Title: Testosterone

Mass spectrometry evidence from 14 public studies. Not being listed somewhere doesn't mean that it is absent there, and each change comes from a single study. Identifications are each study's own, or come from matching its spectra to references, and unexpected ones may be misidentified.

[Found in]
- liver (Rattus norvegicus)  2 studies
- blood plasma (Rattus norvegicus)  2 studies
- pancreas (Homo sapiens)  1 study
- skin (Homo sapiens)  1 study
- blood plasma (Homo sapiens)  1 study
- bone marrow (Mus musculus)  1 study
- lung (Mus musculus)  1 study
- skeletal muscle (tibialis anterior) (Mus musculus)  1 study
- skeletal muscle (upper arm) (Mus musculus)  1 study
- blood plasma (Mus musculus)  1 study
- blood serum (Mus musculus)  1 study
- adrenal gland (Rattus norvegicus)  1 study
- placenta (Rattus norvegicus)  1 study
- fetal liver (Rattus norvegicus)  1 study
- fetal brain (Rattus norvegicus)  1 study
- cerebral cortex (Rattus norvegicus)  1 study
- feces (microbial community with Hyaena hyaena)  1 study
- built environment surfaces (microbial community)  1 study

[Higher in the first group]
- male vs female — serum of late-adolescent humans — 2.7× (n=99)